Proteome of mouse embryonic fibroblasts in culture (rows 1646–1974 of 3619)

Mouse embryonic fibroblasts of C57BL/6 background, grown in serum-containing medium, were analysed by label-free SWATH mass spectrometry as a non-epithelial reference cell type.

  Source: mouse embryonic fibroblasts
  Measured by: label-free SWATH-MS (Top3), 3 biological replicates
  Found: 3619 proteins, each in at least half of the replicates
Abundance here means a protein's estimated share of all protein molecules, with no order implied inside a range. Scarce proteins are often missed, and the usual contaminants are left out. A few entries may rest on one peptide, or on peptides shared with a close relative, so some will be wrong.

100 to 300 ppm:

| gene | protein |
| --- | --- |
| Abat | 4-aminobutyrate aminotransferase, mitochondrial |
| Acsl5 | Long-chain-fatty-acid--CoA ligase 5 |
| Add3 | Gamma-adducin |
| Ak1 | Adenylate kinase isoenzyme 1 |
| Aldh1l1 | Cytosolic 10-formyltetrahydrofolate dehydrogenase |
| Aldh3a2 | Aldehyde dehydrogenase family 3 member A2 |
| Aldh9a1 | 4-trimethylaminobutyraldehyde dehydrogenase |
| Ano6 | Anoctamin-6 |
| Ap1s1 | AP-1 complex subunit sigma-1A |
| Arhgef40 | Rho guanine nucleotide exchange factor 40 |
| Arpc1a | Actin-related protein 2/3 complex subunit 1A |
| Atp13a1 | Endoplasmic reticulum transmembrane helix translocase |
| Atp2b1 | Plasma membrane calcium-transporting ATPase 1 |
| Atp5f1e | ATP synthase F(1) complex subunit epsilon, mitochondrial |
| Atp5mj | ATP synthase F(0) complex subunit j, mitochondrial |
| Bola2 | BolA-like protein 2 |
| Brox | BRO1 domain-containing protein BROX |
| Cdc42bpb | Serine/threonine-protein kinase MRCK beta |
| Cherp | Calcium homeostasis endoplasmic reticulum protein |
| Coa3 | Cytochrome c oxidase assembly factor 3 homolog, mitochondrial |
| Cops5 | COP9 signalosome complex subunit 5 |
| Cops7a | COP9 signalosome complex subunit 7a |
| Crat | Carnitine O-acetyltransferase |
| Crocc | Rootletin |
| Csnk2a2 | Casein kinase II subunit alpha' |
| Cstf1 | Cleavage stimulation factor subunit 1 |
| Cstf3 | Cleavage stimulation factor subunit 3 |
| Cubn | Cubilin |
| Cyp2c55 | Cytochrome P450 2C55 |
| Dlg1 | Disks large homolog 1 |
| Dnaja3 | DnaJ homolog subfamily A member 3, mitochondrial |
| Dohh | Deoxyhypusine hydroxylase |
| Eif1a | Eukaryotic translation initiation factor 1A |
| Emc2 | ER membrane protein complex subunit 2 |
| Epdr1 | Mammalian ependymin-related protein 1 |
| Ermp1 | Endoplasmic reticulum metallopeptidase 1 |
| Fads3 | Fatty acid desaturase 3 |
| Fblim1 | Filamin-binding LIM protein 1 |
| Fkbp9 | Peptidyl-prolyl cis-trans isomerase FKBP9 |
| Fnta | Protein farnesyltransferase/geranylgeranyltransferase type-1 subunit alpha |
| Ftl1 | Ferritin light chain 1 |
| Gemin5 | Gem-associated protein 5 |
| Glrx | Glutaredoxin-1 |
| Gmds | GDP-mannose 4,6 dehydratase |
| Golm1 | Golgi membrane protein 1 |
| Gorasp2 | Golgi reassembly-stacking protein 2 |
| Gstm3 | Glutathione S-transferase Mu 3 |
| Hexa | Beta-hexosaminidase subunit alpha |
| Hgh1 | Protein HGH1 homolog |
| Hmga2 | High mobility group protein HMGI-C |
| Hsbp1 | Heat shock factor-binding protein 1 |
| Htatsf1 | 17S U2 SnRNP complex component HTATSF1 |
| Iah1 | Isoamyl acetate-hydrolyzing esterase 1 homolog |
| Iap | Intestinal-type alkaline phosphatase |
| Igbp1 | Immunoglobulin-binding protein 1 |
| Igf2r | Cation-independent mannose-6-phosphate receptor |
| Irgm1 | Immunity-related GTPase family M protein 1 |
| Itpr3 | Inositol 1,4,5-trisphosphate-gated calcium channel ITPR3 |
| Krt20 | Keratin, type I cytoskeletal 20 |
| Las1l | Ribosomal biogenesis protein LAS1L |
| Lsm6 | U6 snRNA-associated Sm-like protein LSm6 |
| Lypla2 | Acyl-protein thioesterase 2 |
| Magt1 | Dolichyl-diphosphooligosaccharide--protein glycosyltransferase subunit MAGT1 |
| Mcu | Calcium uniporter protein, mitochondrial |
| Memo1 | Protein MEMO1 |
| Mix23 | Protein MIX23 |
| Mob4 | MOB-like protein phocein |
| Mrpl13 | Large ribosomal subunit protein uL13m |
| Mrpl9 | Large ribosomal subunit protein bL9m |
| Mrps27 | Small ribosomal subunit protein mS27 |
| Myo18a | Unconventional myosin-XVIIIa |
| Myo5b | Unconventional myosin-Vb |
| Ndufab1 | Acyl carrier protein, mitochondrial |
| Ndufs7 | NADH dehydrogenase [ubiquinone] iron-sulfur protein 7, mitochondrial |
| Nebl | Nebulette |
| Nenf | Neudesin |
| Nhp2 | H/ACA ribonucleoprotein complex subunit 2 |
| Nipsnap3b | Protein NipSnap homolog 3B |
| Nlrp6 | NACHT, LRR and PYD domains-containing protein 6 |
| Opa1 | Dynamin-like GTPase OPA1, mitochondrial |
| Osgep | tRNA N6-adenosine threonylcarbamoyltransferase |
| Pcyox1 | Prenylcysteine oxidase 1 |
| Pecr | Peroxisomal trans-2-enoyl-CoA reductase |
| Pfkp | ATP-dependent 6-phosphofructokinase, platelet type |
| Pigs | GPI-anchor transamidase component PIGS |
| Plgrkt | Plasminogen receptor (KT) |
| Pola2 | DNA polymerase alpha subunit B |
| Pold1 | DNA polymerase delta catalytic subunit |
| Poldip2 | Polymerase delta-interacting protein 2 |
| Polr2h | DNA-directed RNA polymerases I, II, and III subunit RPABC3 |
| Ppm1g | Protein phosphatase 1G |
| Ppme1 | Protein phosphatase methylesterase 1 |
| Ppp2ca | Serine/threonine-protein phosphatase 2A catalytic subunit alpha isoform |
| Ppp6c | Serine/threonine-protein phosphatase 6 catalytic subunit |
| Prkaa1 | 5'-AMP-activated protein kinase catalytic subunit alpha-1 |
| Prpsap1 | Phosphoribosyl pyrophosphate synthase-associated protein 1 |
| Ptma | Prothymosin alpha |
| Ptrh2 | Peptidyl-tRNA hydrolase 2, mitochondrial |
| Pum3 | Pumilio homolog 3 |
| Pus1 | Pseudouridylate synthase 1 homolog |
| Rbm12 | RNA-binding protein 12 |
| Rbm17 | Splicing factor 45 |
| Rcn2 | Reticulocalbin-2 |
| Reg3b | Regenerating islet-derived protein 3-beta |
| Rpp30 | Ribonuclease P protein subunit p30 |
| Safb | Scaffold attachment factor B1 |
| Sec62 | Translocation protein SEC62 |
| Sephs1 | Selenide, water dikinase 1 |
| Slc12a2 | Solute carrier family 12 member 2 |
| Slc25a13 | Electrogenic aspartate/glutamate antiporter SLC25A13, mitochondrial |
| Slc2a1 | Solute carrier family 2, facilitated glucose transporter member 1 |
| Smtn | Smoothelin |
| Sorbs1 | Sorbin and SH3 domain-containing protein 1 |
| Spryd4 | SPRY domain-containing protein 4 |
| Srpra | Signal recognition particle receptor subunit alpha |
| Ssr3 | Translocon-associated protein subunit gamma |
| Stx7 | Syntaxin-7 |
| Sympk | Symplekin |
| Tbcc | Tubulin-specific chaperone C |
| Tk1 | Thymidine kinase, cytosolic |
| Tmed2 | Transmembrane emp24 domain-containing protein 2 |
| Tmx1 | Thioredoxin-related transmembrane protein 1 |
| Tradd | Tumor necrosis factor receptor type 1-associated DEATH domain protein |
| U2surp | U2 snRNP-associated SURP motif-containing protein |
| Ube2z | Ubiquitin-conjugating enzyme E2 Z |
| Ubr4 | E3 ubiquitin-protein ligase UBR4 |
| Usp4 | Ubiquitin carboxyl-terminal hydrolase 4 |
| Usp47 | Ubiquitin carboxyl-terminal hydrolase 47 |
| Utp4 | U3 small nucleolar RNA-associated protein 4 homolog |
| Vps26b | Vacuolar protein sorting-associated protein 26B |
| Vps28 | Vacuolar protein sorting-associated protein 28 homolog |
| Wasl | Actin nucleation-promoting factor WASL |
| Xdh | Xanthine dehydrogenase/oxidase |
| Xpnpep2 | Xaa-Pro aminopeptidase 2 |
| Xpo7 | Exportin-7 |
| Znrd2 | Protein ZNRD2 |
| Zpr1 | Zinc finger protein ZPR1 |

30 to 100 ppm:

| gene name | protein |
| --- | --- |
| Ace2 | Angiotensin-converting enzyme 2 |
| Acot13 | Acyl-coenzyme A thioesterase 13 |
| Acot8 | Acyl-coenzyme A thioesterase 8 |
| Acy1 | Aminoacylase-1 |
| Add1 | Alpha-adducin |
| Adrm1 | Proteasomal ubiquitin receptor ADRM1 |
| Agr2 | Anterior gradient protein 2 homolog |
| Akap12 | A-kinase anchor protein 12 |
| Akr7a2 | Aflatoxin B1 aldehyde reductase member 2 |
| Ampd2 | AMP deaminase 2 |
| Ap1g1 | AP-1 complex subunit gamma-1 |
| Ap1m1 | AP-1 complex subunit mu-1 |
| Atg3 | Ubiquitin-like-conjugating enzyme ATG3 |
| Atl3 | Atlastin-3 |
| Bag3 | BAG family molecular chaperone regulator 3 |
| Bak1 | Bcl-2 homologous antagonist/killer |
| Calml4 | Calmodulin-like protein 4 |
| Ccdc22 | Coiled-coil domain-containing protein 22 |
| Cd38 | ADP-ribosyl cyclase/cyclic ADP-ribose hydrolase 1 |
| Cd63 | CD63 antigen |
| Cdc73 | Parafibromin |
| Cdh1 | Cadherin-1 |
| Cdh17 | Cadherin-17 |
| Cdk4 | Cyclin-dependent kinase 4 |
| Chmp3 | Charged multivesicular body protein 3 |
| Ckmt1 | Creatine kinase U-type, mitochondrial |
| Clca4a | Calcium-activated chloride channel regulator 4A |
| Clic5 | Chloride intracellular channel protein 5 |
| Cnnm4 | Metal transporter CNNM4 |
| Coa7 | Cytochrome c oxidase assembly factor 7 |
| Coasy | Bifunctional coenzyme A synthase |
| Cobl | Protein cordon-bleu |
| Coro7 | Coronin-7 |
| Cox17 | Cytochrome c oxidase copper chaperone |
| Crip1 | Cysteine-rich protein 1 |
| Cstf2 | Cleavage stimulation factor subunit 2 |
| Cyrib | CYFIP-related Rac1 interactor B |
| Dap3 | Small ribosomal subunit protein mS29 |
| Dbnl | Drebrin-like protein |
| Dcn | Decorin |
| Dctn4 | Dynactin subunit 4 |
| Ddx56 | Probable ATP-dependent RNA helicase DDX56 |
| Dnajb4 | DnaJ homolog subfamily B member 4 |
| Dnph1 | 5-hydroxymethyl-dUMP N-hydrolase |
| Drap1 | Dr1-associated corepressor |
| Ebp | 3-beta-hydroxysteroid-Delta(8),Delta(7)-isomerase |
| Efl1 | Elongation factor-like GTPase 1 |
| Eml2 | Echinoderm microtubule-associated protein-like 2 |
| Eps8 | Epidermal growth factor receptor kinase substrate 8 |
| Eps8l3 | Epidermal growth factor receptor kinase substrate 8-like protein 3 |
| Esyt2 | Extended synaptotagmin-2 |
| Faf1 | FAS-associated factor 1 |
| Fis1 | Mitochondrial fission 1 protein |
| Gale | UDP-glucose 4-epimerase |
| Gatad2b | Transcriptional repressor p66-beta |
| Gatd3 | Glutamine amidotransferase-like class 1 domain-containing protein 3, mitochondrial |
| Gcat | 2-amino-3-ketobutyrate coenzyme A ligase, mitochondrial |
| Gigyf2 | GRB10-interacting GYF protein 2 |
| Glb1 | Beta-galactosidase |
| Gmppa | Mannose-1-phosphate guanylyltransferase regulatory subunit alpha |
| Gng5 | Guanine nucleotide-binding protein G(I)/G(S)/G(O) subunit gamma-5 |
| Gsk3b | Glycogen synthase kinase-3 beta |
| Gss | Glutathione synthetase |
| Hba | Hemoglobin subunit alpha |
| Hccs | Holocytochrome c-type synthase |
| Heatr5b | HEAT repeat-containing protein 5B |
| Hibadh | 3-hydroxyisobutyrate dehydrogenase, mitochondrial |
| Hmgb3 | High mobility group protein B3 |
| Hmgcl | Hydroxymethylglutaryl-CoA lyase, mitochondrial |
| Hmgcs2 | Hydroxymethylglutaryl-CoA synthase, mitochondrial |
| Hmgn5 | High mobility group nucleosome-binding domain-containing protein 5 |
| Hpx | Hemopexin |
| Hspa2 | Heat shock-related 70 kDa protein 2 |
| Htra2 | Serine protease HTRA2, mitochondrial |
| Keap1 | Kelch-like ECH-associated protein 1 |
| Kpna4 | Importin subunit alpha-3 |
| Lama5 | Laminin subunit alpha-5 |
| Lamtor1 | Ragulator complex protein LAMTOR1 |
| Lamtor5 | Ragulator complex protein LAMTOR5 |
| Llgl2 | LLGL scribble cell polarity complex component 2 |
| Lyar | Cell growth-regulating nucleolar protein |
| Macrod1 | ADP-ribose glycohydrolase MACROD1 |
| Map1b | Microtubule-associated protein 1B |
| Map2k2 | Dual specificity mitogen-activated protein kinase kinase 2 |
| Mbd3 | Methyl-CpG-binding domain protein 3 |
| Mep1a | Meprin A subunit alpha |
| Mki67 | Proliferation marker protein Ki-67 |
| Mov10 | Putative helicase MOV-10 |
| Mrpl18 | Large ribosomal subunit protein uL18m |
| Mrpl41 | Large ribosomal subunit protein mL41 |
| Mrpl43 | Large ribosomal subunit protein mL43 |
| Mrpl49 | Large ribosomal subunit protein mL49 |
| Mrps10 | Small ribosomal subunit protein uS10m |
| Mrps5 | Small ribosomal subunit protein uS5m |
| Mtch1 | Mitochondrial carrier homolog 1 |
| Mtcl1 | Microtubule cross-linking factor 1 |
| Myo1a | Unconventional myosin-Ia |
| Naa10 | N-alpha-acetyltransferase 10 |
| Nadk2 | NAD kinase 2, mitochondrial |
| Nae1 | NEDD8-activating enzyme E1 regulatory subunit |
| Nampt | Nicotinamide phosphoribosyltransferase |
| Naxd | ATP-dependent (S)-NAD(P)H-hydrate dehydratase |
| Ncbp2 | Nuclear cap-binding protein subunit 2 |
| Ndrg3 | Protein NDRG3 |
| Ndufb7 | NADH dehydrogenase [ubiquinone] 1 beta subcomplex subunit 7 |
| Ndufc2 | NADH dehydrogenase [ubiquinone] 1 subunit C2 |
| Ndufs6 | NADH dehydrogenase [ubiquinone] iron-sulfur protein 6, mitochondrial |
| Nectin2 | Nectin-2 |
| Nifk | MKI67 FHA domain-interacting nucleolar phosphoprotein |
| Nmt2 | Glycylpeptide N-tetradecanoyltransferase 2 |
| Nol11 | Nucleolar protein 11 |
| Nop10 | H/ACA ribonucleoprotein complex subunit 3 |
| Npc1l1 | NPC1-like intracellular cholesterol transporter 1 |
| Nup85 | Nuclear pore complex protein Nup85 |
| Ostc | Oligosaccharyltransferase complex subunit OSTC |
| Otc | Ornithine transcarbamylase, mitochondrial |
| Pc | Pyruvate carboxylase, mitochondrial |
| Pcca | Propionyl-CoA carboxylase alpha chain, mitochondrial |
| Pcmt1 | Protein-L-isoaspartate(D-aspartate) O-methyltransferase |
| Pdcd11 | Protein RRP5 homolog |
| Pde12 | 2',5'-phosphodiesterase 12 |
| Pdia5 | Protein disulfide-isomerase A5 |
| Pepd | Xaa-Pro dipeptidase |
| Pfdn1 | Prefoldin subunit 1 |
| Phyh | Phytanoyl-CoA dioxygenase, peroxisomal |
| Pin1 | Peptidyl-prolyl cis-trans isomerase NIMA-interacting 1 |
| Plb1 | Phospholipase B1, membrane-associated |
| Pml | Protein PML |
| Pnkp | Bifunctional polynucleotide phosphatase/kinase |
| Pold2 | DNA polymerase delta subunit 2 |
| Polr2l | DNA-directed RNA polymerases I, II, and III subunit RPABC5 |
| Ppp4r2 | Serine/threonine-protein phosphatase 4 regulatory subunit 2 |
| Pqbp1 | Polyglutamine-binding protein 1 |
| Preb | Guanine nucleotide-exchange factor SEC12 |
| Prkaca | cAMP-dependent protein kinase catalytic subunit alpha |
| Prkcd | Protein kinase C delta type |
| Prpsap2 | Phosphoribosyl pyrophosphate synthase-associated protein 2 |
| Psmg2 | Proteasome assembly chaperone 2 |
| Pum2 | Pumilio homolog 2 |
| Qsox1 | Sulfhydryl oxidase 1 |
| Rab35 | Ras-related protein Rab-35 |
| Racgap1 | Rac GTPase-activating protein 1 |
| Rbm22 | Pre-mRNA-splicing factor RBM22 |
| Rbpj | Recombining binding protein suppressor of hairless |
| Reep5 | Receptor expression-enhancing protein 5 |
| Rheb | GTP-binding protein Rheb |
| Rhoc | Rho-related GTP-binding protein RhoC |
| Rock2 | Rho-associated protein kinase 2 |
| Rps6ka3 | Ribosomal protein S6 kinase alpha-3 |
| Rras | Ras-related protein R-Ras |
| Rrp1 | Ribosomal RNA processing protein 1 homolog A |
| Scarb1 | Scavenger receptor class B member 1 |
| Scrn2 | Secernin-2 |
| Sf3b5 | Splicing factor 3B subunit 5 |
| Shtn1 | Shootin-1 |
| Slc38a2 | Sodium-coupled neutral amino acid symporter 2 |
| Smarca4 | SWI/SNF-related matrix-associated actin-dependent regulator of chromatin subfamily A member 4 |
| Smarcb1 | SWI/SNF-related matrix-associated actin-dependent regulator of chromatin subfamily B member 1 |
| Smarcc2 | SWI/SNF complex subunit SMARCC2 |
| Smchd1 | Structural maintenance of chromosomes flexible hinge domain-containing protein 1 |
| Sntb2 | Beta-2-syntrophin |
| Snx7 | Sorting nexin-7 |
| Sparc | SPARC |
| Stam | Signal transducing adapter molecule 1 |
| Stom | Stomatin |
| Suclg2 | Succinate--CoA ligase [GDP-forming] subunit beta, mitochondrial |
| Suox | Sulfite oxidase, mitochondrial |
| Swap70 | Switch-associated protein 70 |
| Synpo2 | Synaptopodin-2 |
| Tax1bp3 | Tax1-binding protein 3 |
| Tbc1d15 | TBC1 domain family member 15 |
| Tbrg4 | FAST kinase domain-containing protein 4 |
| Timm23 | Mitochondrial import inner membrane translocase subunit Tim23 |
| Tjp2 | Tight junction protein 2 |
| Tma7 | Translation machinery-associated protein 7 |
| Tmco1 | Calcium load-activated calcium channel |
| Tmem109 | Voltage-gated monoatomic cation channel TMEM109 |
| Tmem14c | Transmembrane protein 14C |
| Tpp1 | Tripeptidyl-peptidase 1 |
| Treh | Trehalase |
| Trmt1 | tRNA (guanine(26)-N(2))-dimethyltransferase |
| Tsnax | Translin-associated protein X |
| Ube2g2 | Ubiquitin-conjugating enzyme E2 G2 |
| Uchl1 | Ubiquitin carboxyl-terminal hydrolase isozyme L1 |
| Ugt1a1 | UDP-glucuronosyltransferase 1A1 |
| Usp39 | Ubiquitin carboxyl-terminal hydrolase 39 |
| Utp18 | U3 small nucleolar RNA-associated protein 18 homolog |
| Vasp | Vasodilator-stimulated phosphoprotein |
| Vps4a | Vacuolar protein sorting-associated protein 4A |
| Vrk1 | Serine/threonine-protein kinase VRK1 |
| Wdr82 | WD repeat-containing protein 82 |
| Znf706 | Zinc finger protein 706 |